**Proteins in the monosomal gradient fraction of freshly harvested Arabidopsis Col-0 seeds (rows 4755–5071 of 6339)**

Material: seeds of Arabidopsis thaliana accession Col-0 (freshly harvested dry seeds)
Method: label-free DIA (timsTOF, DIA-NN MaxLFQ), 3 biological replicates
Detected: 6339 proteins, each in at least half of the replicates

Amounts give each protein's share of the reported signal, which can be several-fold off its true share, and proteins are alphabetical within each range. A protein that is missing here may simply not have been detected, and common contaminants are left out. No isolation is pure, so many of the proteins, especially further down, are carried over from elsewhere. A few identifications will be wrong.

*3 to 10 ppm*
Gene name,Protein id,Protein,Annotated in
4CLL4,P0C5B6,OPC-6:CoA ligase,peroxisome
AAO3,Q7G9P4,Abscisic-aldehyde oxidase,cytoplasm
AAP19-2/AAP19-1,O23685,AP-1 complex subunit sigma-2,Golgi and cytoplasmic vesicle
ABC1,Q9SBB2,"Protein ABC transporter 1, mitochondrial",mitochondrion
ABCB6/ABCB20,Q8LPT1,ABC transporter B family member 6,membrane
ABCI11,Q8LEF6,"ABC transporter I family member 11, chloroplastic",plastid and chloroplast
ACBP6,P57752,Acyl-CoA-binding domain-containing protein 6,cytoplasm and cell membrane
ADNT1,O04619,Mitochondrial adenine nucleotide transporter ADNT1,mitochondrion
AGD12,Q9FVJ3,ADP-ribosylation factor GTPase-activating protein AGD12,Golgi and cell membrane
AGT3,Q94AL9,"Alanine--glyoxylate aminotransferase 2 homolog 2, mitochondrial",mitochondrion
AIR9,F4IIU4,187-kDa microtubule-associated protein AIR9,cytoplasm and cell cortex
AIRP2,Q9M022,E3 ubiquitin-protein ligase AIRP2,cytoplasm and cytosol
ALG12,A8MR93,"Dol-P-Man:Man(7)GlcNAc(2)-PP-Dol alpha-1,6-mannosyltransferase",endoplasmic reticulum
ANN4,Q9ZVJ6,Annexin D4,
ANNAT7,Q9LX07,Annexin D7,
APC1,Q9FFF9,Anaphase-promoting complex subunit 1,nucleus
ARC5,Q84N64,Dynamin-like protein ARC5,cytoplasm and plastid
ARPC2A,Q8LGI3,Actin-related protein 2/3 complex subunit 2A,cytoplasm and cytoskeleton
At1g01930,Q9LPC8,F22M8.6 protein,
At1g02180,Q8GYG8,Ferredoxin-like protein,
At1g06840,C0LGD7,Probable LRR receptor-like serine/threonine-protein kinase At1g06840,membrane
At1g06900,F4HNU6,Nardilysin-like,
At1g08220,Q0WRX7,ATPase complex subunit,
At1g11480,Q94C21,At1g11480/T23J18_15,
At1g17030,Q8GWU4,Uncharacterized protein At1g17030/F20D23_27,
At1g17940,Q9LMT6,At1g17940,
At1g19110,Q8L798,Inter-alpha-trypsin inhibitor heavy chain-like protein,
At1g20880,F4HUQ5,RNA-binding (RRM/RBD/RNP motifs) family protein,
At1g23120,A0A1P8AW70,Polyketide cyclase/dehydrase and lipid transport superfamily protein,
At1g24800/At1g24881/At1g25055/…,P0DI02,F-box/kelch-repeat protein At1g24800,
At1g27030,Q9LFY3,2-oxoadipate dioxygenase/decarboxylase,
At1g27190,O04567,Probable inactive receptor kinase At1g27190,membrane
At1g30910,Q9FYH8,F17F8.22,
At1g42440,Q9ASU6,At1g42440/F7F22_7,
At1g48970,F4I048,Translation initiation factor eIF2B subunit delta,
At1g50450,Q94BZ0,At1g50450/F11F12_20,
At1g51730,Q9C8I1,Ubiquitin-conjugating enzyme family protein,
At1g53900,A0A1P8AT59,Translation initiation factor eIF2B subunit alpha,
At1g64760,Q6NKW9,"Glucan endo-1,3-beta-glucosidase 8",secreted and cell wall
At1g64840,Q9XIR1,F-box/kelch-repeat protein At1g64840,
At1g66850,Q9C9N7,At1g66850,
At1g71790,Q9M9G7,F-actin-capping protein subunit beta,cytoplasm and cytoskeleton
At1g73920,Q949N8,Alpha/beta-Hydrolases superfamily protein,
At1g77550,Q6IDC7,At1g77550,
At2g12400,Q8H0U2,Plasma membrane fusion protein,
At2g17110,F4IMF6,"DNA-directed RNA polymerase subunit beta, putative (DUF630 and DUF632)",
At2g18630,Q56XQ0,UPF0496 protein At2g18630,membrane
At2g18900,F4IRI1,Transducin/WD40 repeat-like superfamily protein,
At2g20050/At2g20040,Q9SL76,Protein phosphatase 2C and cyclic nucleotide-binding/kinase domain-containing protein,
At2g20330,Q9SK69,At2g20330/F11A3.12,
At2g20940,Q9SKR7,At2g20940,
At2g25620,Q9SLA1,Probable protein phosphatase 2C 22,
At2g25800,Q0WQB7,Elongation factor Ts (DUF810),
At2g26730,O48788,Probable inactive receptor kinase At2g26730,membrane
At2g28450,Q8L7S3,Zinc finger CCCH domain-containing protein 24,
At2g28720,Q9SI96,Histone H2B.3,nucleus and chromosome
At2g34850/At5g44480/MUR4/…,O64749,Putative UDP-arabinose 4-epimerase 2,Golgi
At2g35900,Q9SJ60,Mal d 1-associated protein,
At2g35920,F4ILR7,DExH-box ATP-dependent RNA helicase DExH1,
At2g36480,F4IMY0,Pre-mRNA cleavage complex 2 Pcf11-like protein,
At2g36670,F4INZ4,Eukaryotic aspartyl protease family protein,
At2g37990,Q9SH88,Ribosome biogenesis regulatory protein homolog,nucleus
At2g39795,Q8W487,"Uncharacterized protein At2g39795, mitochondrial",mitochondrion
At2g40980,Q9SLM4,Protein kinase superfamily protein,
At2g44260,Q3EBG3,DUF946 family protein (DUF946),
At2g46560,F4IJ68,Transducin family protein / WD-40 repeat family protein,
At3g12760,Q9LTV9,Defective in cullin neddylation protein,
At3g19508,Q1G3M2,LYR motif-containing protein At3g19508,
At3g19740,F4JCC9,P-loop containing nucleoside triphosphate hydrolases superfamily protein,
At3g21215,Q9ASW4,AT3G21215 protein,
At3g23175,Q8GYI3,HR-like lesion-inducing protein-like protein,
At3g26560,Q38953,Probable pre-mRNA-splicing factor ATP-dependent RNA helicase DEAH5,nucleus
At3g26730,Q9LSE3,Putative RING zinc finger protein,
At3g28220,Q9LHA6,AT3g28220/T19D11_3,
At3g32930,Q9LHC4,"6,7-dimethyl-8-ribityllumazine synthase",
At3g47910,F4JCR3,Ubiquitin carboxyl-terminal hydrolase-related protein,
At3g50940,Q147F9,AAA-ATPase At3g50940,
At3g53390,F4JAE0,Transducin/WD40 repeat-like superfamily protein,
At3g55020,F4JF82,Ypt/Rab-GAP domain of gyp1p superfamily protein,
At3g55140,B3LF89,Pectate lyase,
At3g58180,Q94JW0,Deoxyhypusine hydroxylase,
At3g61480,A0A1I9LQF4,"Quinoprotein amine dehydrogenase, beta chain-like RIC1-like guanyl-nucleotide exchange factor",
At4g04760,Q9M0Z9,Sugar transporter ERD6-like 15,membrane
At4g04940,Q93YS7,Putative WD-repeat membrane protein,
At4g06599,Q8W3M6,Ubiquitin-like domain-containing CTD phosphatase,nucleus
At4g09750,Q9SZ91,NAD(P)-binding Rossmann-fold superfamily protein,
At4g11860,Q8LE63,FAM63A-like protein (DUF544),
At4g22320,Q8GYJ0,Golgin family A protein,
At4g24810,F4JRQ4,Protein kinase superfamily protein,
At4g26620,Q8LFZ9,Sucrase-like protein,
At4g31790,O81769,Probable diphthine methyl ester synthase,
At5g05200,Q9ASX5,"Uncharacterized aarF domain-containing protein kinase At5g05200, chloroplastic",plastid and chloroplast
At5g08420,Q9FT93,KRR1 small subunit processome component,
At5g11330,Q9LFM4,At5g11330,
At5g13260,Q8VZL1,Myosin,
At5g15780,Q9LFU8,At5g15780,
At5g16810,Q8GWD0,Protein kinase superfamily protein,
At5g18200,Q9FK51,ADP-glucose phosphorylase,
At5g20200,F4K465,Nucleoporin-like protein,
At5g26110,Q94K14,non-specific serine/threonine protein kinase,
At5g41870,Q9FJ27,At5g41870,
At5g49980,Q9LTX2,Transport inhibitor response 1-like protein,nucleus
At5g52180,Q9LTK2,Dbj|BAA83359.1,
At5g53260,Q9FK15,Late embryogenesis abundant protein 49,cytoplasm and nucleus
At5g56140,Q9FKT4,KH domain-containing protein At5g56140,nucleus
At5g58730,Q93Z01,Inositol 3-kinase,
At5g59250,Q0WWW9,"D-xylose-proton symporter-like 3, chloroplastic",plastid and chloroplast
At5g61530,Q3E875,Uncharacterized Rho GTPase-activating protein At5g61530,
At5g65520,Q9LSM3,Tetratricopeptide repeat (TPR)-like superfamily protein,
At5g65840,Q8L5Y8,Thioredoxin superfamily protein,
ATMRK1,O22100,non-specific serine/threonine protein kinase,
ATS1,Q43307,"Glycerol-3-phosphate acyltransferase, chloroplastic",plastid and chloroplast
ATSEC62,Q9LIH2,Translocation protein SEC62,
AXS1,Q9ZUY6,UDP-D-apiose/UDP-D-xylose synthase 1,cytoplasm
B''DELTA,Q9SLI8,Probable serine/threonine protein phosphatase 2A regulatory subunit B''delta,
B3GALT7,Q6NQB7,"Beta-1,3-galactosyltransferase 7",Golgi
BAG4,Q8RX71,BAG family molecular chaperone regulator 4,
BAM8,Q9FH80,Beta-amylase 8,cytoplasm
BASS2,Q1EBV7,"Sodium/pyruvate cotransporter BASS2, chloroplastic",membrane and plastid
BCHB,F4I9T0,BEACH domain-containing protein B,
BGLU18,Q9SE50,Beta-D-glucopyranosyl abscisate beta-glucosidase,endoplasmic reticulum
BLI,Q9LIQ9,Protein BLISTER,nucleus and cytoplasm
BLP2,Q8GRT9,Putative acetyl-CoA carboxylase biotin-containing subunit,
BOU,Q93XM7,Mitochondrial carnitine/acylcarnitine carrier-like protein,mitochondrion
BSK2,Q9LS26,Serine/threonine-protein kinase BSK2,cell membrane
BSK5,Q9FIL1,Serine/threonine-protein kinase BSK5,cell membrane
BSK8,Q9FHD7,Serine/threonine-protein kinase BSK8,cell membrane
CALS3,Q9LXT9,Callose synthase 3,cell membrane
CHLI1,P16127,"Magnesium-chelatase subunit ChlI-1, chloroplastic",plastid and chloroplast
CID4,Q94AM9,Polyadenylate-binding protein-interacting protein 4,
CLASP,Q8RWY6,CLIP-associated protein,cytoplasm and cytoskeleton
COI1,O04197,Coronatine-insensitive protein 1,
COSY,Q8LF28,"Anthranilate N-hydroxycinnamoyl/benzoyltransferase, putative",
CRTISO,Q9M9Y8,"Prolycopene isomerase, chloroplastic",plastid and chloroplast
CRWN4,Q9FLH0,Protein CROWDED NUCLEI 4,nucleus and nucleoplasm
CSP41A,Q9LYA9,"Chloroplast stem-loop binding protein of 41 kDa a, chloroplastic",plastid and chloroplast
CTEXP,F4II29,Kinase family with ARM repeat domain-containing protein,
CW7,A0A1P8APQ0,CW7,
CYP705A21,Q9LJY6,"Cytochrome P450, family 705, subfamily A, polypeptide 21",
CYP71,Q8W4D0,Peptidyl-prolyl cis-trans isomerase CYP71,nucleus
CYP71B35,Q9LIP5,Cytochrome P450 71B35,membrane
CYP72A13,Q9LUC8,Cytochrome P450 72A13,membrane
CYP76C2,O64637,Cytochrome P450 76C2,membrane
CYP81D5,O23156,"Cytochrome P450, family 81, subfamily D, polypeptide 5",
DAO1,Q9XI75,2-oxoglutarate-dependent dioxygenase DAO,
DCI1,Q9FHR8,"Delta(3,5)-Delta(2,4)-dienoyl-CoA isomerase, peroxisomal",peroxisome
DET2,Q38944,Steroid 5-alpha-reductase DET2,membrane
DIT2-2,Q9FMF8,"Dicarboxylate transporter 2.2, chloroplastic",plastid and chloroplast
DNK,Q501D4,At1g72040,
ECI1,O04469,"Enoyl-CoA delta isomerase 1, peroxisomal",peroxisome
ELP5,F4IQJ2,Elongator complex protein 5,nucleus and cytoplasm
EMB1067,F4IW51,2'-phosphotransferase,
EMB2247,F4KE63,"Valine--tRNA ligase, chloroplastic/mitochondrial 2",plastid and chloroplast
EMB2421,Q8GYJ7,FAD/NAD(P)-binding oxidoreductase family protein,
EMB2769,Q9LK52,Cwf15 / Cwc15 cell cycle control family protein,
ENDO4,F4JJL0,Endonuclease 4,
ENP1,Q8RWS4,Bystin,nucleus and nucleolus
EP3,Q9M2U5,Endochitinase EP3,
EXO70D3,Q9LJH9,Exocyst subunit Exo70 family protein,
EXPRS,F4IST2,carnosine N-methyltransferase,
F13G24.170,Q9SD87,Dentin sialophosphoprotein-like protein,
F15G16.210,Q9M356,Eukaryotic aspartyl protease family protein,
F26K24.10,Q9SF17,F26K24.10 protein,
F28J7.36,Q9SGI2,F28J7.36 protein,
F28O9.190,Q9M2L3,AT3G57340 protein,
FAX1,Q93V66,"Protein FATTY ACID EXPORT 1, chloroplastic",plastid and chloroplast
FC2,O04921,"Ferrochelatase-2, chloroplastic",plastid and chloroplast
FH,Q9ZR07,"Frataxin, mitochondrial",mitochondrion
FHIT,F4KEV7,Bifunctional bis(5'-adenosyl)-triphosphatase/adenylylsulfatase FHIT,
FTSH12,Q9SAJ3,"ATP-dependent zinc metalloprotease FTSH 12, chloroplastic",plastid and chloroplast
FTSHI1,O22993,"Probable inactive ATP-dependent zinc metalloprotease FTSHI 1, chloroplastic",plastid and chloroplast
G3BP-LIKE,Q84JH2,Nuclear transport factor 2 (NTF2) family protein with RNA binding (RRM-RBD-RNP motifs) domain-containing protein,
GAE5,Q9STI6,UDP-glucuronate 4-epimerase 5,Golgi
GATA,Q9LI77,"Glutamyl-tRNA(Gln) amidotransferase subunit A, chloroplastic/mitochondrial",mitochondrion and plastid
GAUT3,Q0WQD2,Probable galacturonosyltransferase 3,Golgi
GCR2,F4IEM5,LanC-like protein GCR2,
GET1,Q1H5D2,Protein GET1,endoplasmic reticulum
GET3C,Q5XF80,ATPase GET3C,mitochondrion
GN,Q42510,ARF guanine-nucleotide exchange factor GNOM,cytoplasm and cytosol
GSO2,Q9FIZ3,LRR receptor-like serine/threonine-protein kinase GSO2,cell membrane
HCF173,Q8W4D6,"Protein HIGH CHLOROPHYLL FLUORESCENCE PHENOTYPE 173, chloroplastic",plastid and chloroplast
HDA9,Q8H0W2,Histone deacetylase 9,nucleus and cytoplasm
HEMB1,Q9SFH9,"Delta-aminolevulinic acid dehydratase 1, chloroplastic",plastid and chloroplast
HMGA,Q43386,HMG-Y-related protein A,nucleus and nucleolus
HPGT2,Q94A05,Hydroxyproline O-galactosyltransferase HPGT2,Golgi
IAP1,F4ICB5,Zinc finger (C3HC4-type RING finger) family protein,
IAR1,Q9M647,IAA-alanine resistance protein 1,membrane
INVB,Q9SW48,Probable alkaline/neutral invertase B,
INVE,Q9FK88,"Alkaline/neutral invertase E, chloroplastic",plastid and chloroplast
IPK,Q8H1F7,Isopentenyl phosphate kinase,cytoplasm and cytosol
IQD2,Q93ZH7,Protein IQ-DOMAIN 2,nucleus and cytoplasm
ISA2,Q8L735,"Isoamylase 2, chloroplastic",plastid and chloroplast
KIN14E,Q9FHN8,Kinesin-like protein KIN-14E,cytoplasm and cell cortex
KIN4A,Q8GS71,Kinesin-like protein KIN-4A,cytoplasm and cytoskeleton
KLCR1,O81629,Protein KINESIN LIGHT CHAIN-RELATED 1,cytoplasm and cytoskeleton
LARP1A,Q940X9,La-related protein 1A,cytoplasm and p-body
LARP1B,Q8RWR2,La-related protein 1B,cytoplasm
LCAT4,Q71N54,Lecithin-cholesterol acyltransferase-like 4,
LDL1,Q8VXV7,Lysine-specific histone demethylase 1 homolog 1,nucleus and cytoplasm
LEC,Q9LJR2,Lectin-like protein LEC,secreted and extracellular space
LOT,A0A1P8ASX9,Immunoglobulin,
LPA1,Q9SRY4,"Protein LOW PSII ACCUMULATION 1, chloroplastic",plastid and chloroplast
LSM8,Q8VYI0,Sm-like protein LSM8,nucleus
MAP65-1,Q9FLP0,65-kDa microtubule-associated protein 1,nucleus and cytoplasm
MAPDA,Q8LPL7,N6-mAMP deaminase,cytoplasm and cytosol
MBD9,Q9SGH2,Methyl-CpG-binding domain-containing protein 9,nucleus
MBG8.21,Q9FFT6,AT5g54940/MBG8_21,
MED12,H3K2Y6,Mediator of RNA polymerase II transcription subunit 12,nucleus
MED27,Q8RWM3,Mediator of RNA polymerase II transcription subunit 27,nucleus
MEE21,Q8L8C2,PIN domain-like family protein,
MEE50,O81325,ARM repeat superfamily protein,
MEMB11,Q9SJL6,Membrin-11,Golgi
MGL,Q9SGU9,Methionine gamma-lyase,cytoplasm
MIJ24.9,Q940G3,Large ribosomal subunit protein mL53,
MJB21.9,Q8VY12,"glucan endo-1,3-beta-D-glucosidase",
MJC20.4,Q67YN2,GTPase activator protein of Rab-like small GTPases-like protein,
MJE7.7,Q9LV69,FAD-dependent oxidoreductase domain-containing protein 1,
MKP11.12,Q9FFI4,Protein prenylyltransferase superfamily protein,
MPC4,O49636,Mitochondrial pyruvate carrier 4,mitochondrion
MPK3,Q39023,Mitogen-activated protein kinase 3,cytoplasm and nucleus
MSJ1.22,Q9FMF1,fructose-bisphosphatase,
MTA,O82486,N(6)-adenosine-methyltransferase MT-A70-like,nucleus
MTM1,F4J3T8,Phosphatidylinositol-3-phosphatase myotubularin-1,cytoplasm and endosome membrane
NAD-ME1,Q9SIU0,"NAD-dependent malic enzyme 1, mitochondrial",mitochondrion
NANA,Q9LTW4,"Aspartic proteinase NANA, chloroplast",plastid and chloroplast
NIC1,Q8S8F9,Nicotinamidase 1,
NIH,F4IDQ6,DExH-box ATP-dependent RNA helicase DExH2,nucleus
NOC3,F4IDJ0,Nucleolar complex-associated protein 3,nucleus and nucleolus
NPGR2,Q66GN3,Protein NPGR2,
NRPD2,Q9LK40,DNA-directed RNA polymerases IV and V subunit 2,nucleus
NUP214,F4I1T7,Nuclear pore complex protein NUP214,nucleus and nuclear pore complex
OSCA2.5,F4JCY2,Hyperosmolality-gated Ca2+ permeable channel 2.5,membrane
PARP1,Q9ZP54,Poly [ADP-ribose] polymerase 1,nucleus
PAT1H1,F4J077,Protein PAT1 homolog 1,
PCMP-H66,Q9ZQE5,"Pentatricopeptide repeat-containing protein At2g15690, mitochondrial",mitochondrion
PCN,Q8RXU6,WD repeat-containing protein PCN,nucleus
PDE194,Q9C712,"Methionyl-tRNA formyltransferase, mitochondrial",
PDE331,Q9ZU48,Expressed protein,
PEL1,Q9ZT87,Protein PELOTA 1,cytoplasm and nucleus
PER42,Q9SB81,Peroxidase 42,secreted
PEX11A,Q9FZF1,Peroxisomal membrane protein 11A,peroxisome
PHYD,P42497,Phytochrome D,
PI4KA1,Q9SXA1,Phosphatidylinositol 4-kinase alpha 1,membrane and cytoplasm
PIP1-3,Q08733,Aquaporin PIP1-3,cell membrane
PIRL4,Q9SVW8,Plant intracellular Ras-group-related LRR protein 4,
PLDZETA1,Q9LRZ5,Phospholipase D zeta 1,cytoplasmic vesicle
PME18,Q1JPL7,Pectinesterase/pectinesterase inhibitor 18,secreted and cell wall
POX1,P92983,"Proline dehydrogenase 1, mitochondrial",mitochondrion
PPC3,Q84VW9,Phosphoenolpyruvate carboxylase 3,cytoplasm
PRP38,Q8LB54,Pre-mRNA-splicing factor 38,nucleus
PTB,Q9MAC5,Polypyrimidine tract-binding protein homolog 1,nucleus
PTP1,O82656,Protein-tyrosine-phosphatase PTP1,cytoplasm and cytosol
PUB13,Q9SNC6,U-box domain-containing protein 13,nucleus and cytoplasm
PUB41,Q0WUF6,U-box domain-containing protein 41,
PYG7,B9DHG0,"Tetratricopeptide repeat domain-containing protein PYG7, chloroplastic",plastid and chloroplast
QS,Q9FGS4,"Quinolinate synthase, chloroplastic",plastid and chloroplast
RAD23A,Q84L32,Probable ubiquitin receptor RAD23a,nucleus and cytoplasm
RANBPM,F4HYD7,Ran-binding protein M homolog,cytoplasm and nucleus
RBGD1,F4I906,RNA-binding (RRM/RBD/RNP motifs) family protein,
RBR1,Q9LKZ3,Retinoblastoma-related protein 1,nucleus
RER2,Q9C9Z3,"Protein RETICULATA-RELATED 2, chloroplastic",plastid and chloroplast
RH18,Q9FLB0,DEAD-box ATP-dependent RNA helicase 18,
RH5,Q9C551,DEAD-box ATP-dependent RNA helicase 5,nucleus and nucleolus
RIBA2,Q6NLQ7,"Monofunctional riboflavin biosynthesis protein RIBA 2, chloroplastic",plastid and chloroplast
RLPH2,Q9SR62,Tyrosine-protein phosphatase RLPH2,cytoplasm and cytosol
RPA2A,Q9ZQ19,Replication protein A 32 kDa subunit A,nucleus
RWA2,Q0WW17,Protein REDUCED WALL ACETYLATION 2,Golgi and endoplasmic reticulum
SAHH2,Q9LK36,Adenosylhomocysteinase 2,
SAR1B,Q01474,Small COPII coat GTPase SAR1B,endoplasmic reticulum and Golgi
SBT1.2,O64495,Subtilisin-like protease SBT1.2,secreted and extracellular space
SCC2,A5HEI1,Sister chromatid cohesion protein SCC2,nucleus and chromosome
SCYL2A,F4I313,SCY1-like protein 2 A,Golgi and prevacuolar compartment membrane
SDH2-1,Q8LBZ7,"Succinate dehydrogenase [ubiquinone] iron-sulfur subunit 1, mitochondrial",mitochondrion
SDR2b,Q9ZUH5,Short-chain dehydrogenase/reductase 2b,
SEC15A,Q9LXX6,Exocyst complex component SEC15A,cytoplasm and cytosol
SKIP1,Q9FDX1,F-box protein SKIP1,nucleus
SMEK1,F4JC31,Binding protein,
SNX2B,B9DFS6,Sorting nexin 2B,cytoplasm and endosome membrane
SOV,Q0WPN0,Inactive exonuclease DIS3L2,cytoplasm
SQE3,Q8VYH2,Squalene epoxidase 3,membrane
STIPL1,Q9SHG6,Septin and tuftelin-interacting protein 1 homolog 1,nucleus
SUA,F4JCU0,SUPPRESSOR OF ABI3-5,nucleus
SWAP70,Q8VYJ6,At2g30880/F7F1.9,
SWC4,Q8VZL6,SWR1-complex protein 4,nucleus
SWI3B,Q84JG2,SWI/SNF complex subunit SWI3B,nucleus
SYCO,F4IPY2,"Cysteine--tRNA ligase, chloroplastic/mitochondrial",plastid and chloroplast
TBL38,Q8VY22,Protein trichome birefringence-like 38,membrane
TFCE,Q8GRL7,Tubulin-folding cofactor E,cytoplasm
THADA,F4JFA0,Thyroid adenoma-associated-like protein,
TIM23-2,Q38820,Mitochondrial import inner membrane translocase subunit TIM23-2,mitochondrion
TPL,Q94AI7,Protein TOPLESS,nucleus
TPR8,F4JG03,Tetratricopeptide repeat (TPR)-like superfamily protein,
TPS10,O80738,"Probable alpha,alpha-trehalose-phosphate synthase [UDP-forming] 10",
TRM11,Q9LIN4,tRNA (guanine(10)-N(2))-methyltransferase,
TRM82,Q93WD7,tRNA (guanine-N(7)-)-methyltransferase non-catalytic subunit,
TTM3,Q9SIY3,Triphosphate tunnel metalloenzyme 3,nucleus
TUN,Q8L7M0,UDP-glycosyltransferase TURAN,endoplasmic reticulum
UGT71C5,Q9FE68,UDP-glycosyltransferase 71C5,
ULP2B,Q8L7S0,Probable ubiquitin-like-specific protease 2B,
UPF2,F4IUX6,Regulator of nonsense transcripts UPF2,nucleus and nucleolus
UPL6,Q8RWB8,E3 ubiquitin-protein ligase UPL6,
UROS,O48721,"Uroporphyrinogen-III synthase, chloroplastic",plastid and chloroplast
UXS5,Q9SN95,UDP-glucuronic acid decarboxylase 5,cytoplasm
VCR,Q9LTT9,Varicose-related protein,cytoplasm and p-body
VLN3,O81645,Villin-3,cytoplasm and cytoskeleton
VSP2,O82122,Vegetative storage protein 2,
WAP,O64584,WPP domain-associated protein,Golgi and cytoplasm
XBAT35,Q4FE47,Putative E3 ubiquitin-protein ligase XBAT35,
XRN2,Q9FQ02,5'-3' exoribonuclease 2,nucleus
XRN3,Q9FQ03,5'-3' exoribonuclease 3,nucleus
XTH32,Q9SJL9,Probable xyloglucan endotransglucosylase/hydrolase protein 32,secreted and cell wall
XXT4,Q9M9U0,Xyloglucan 6-xylosyltransferase 4,Golgi
YBEY,Q8L5Z4,"Endoribonuclease YBEY, chloroplastic",plastid and chloroplast
ycf2-A,P56786,Protein Ycf2,plastid and chloroplast
ZFWD1,Q9FNZ2,Zinc finger CCCH domain-containing protein 48,
ZHD9,Q9LHF0,Zinc-finger homeodomain protein 9,nucleus
ZIP4,O04089,"Zinc transporter 4, chloroplastic",plastid and chloroplast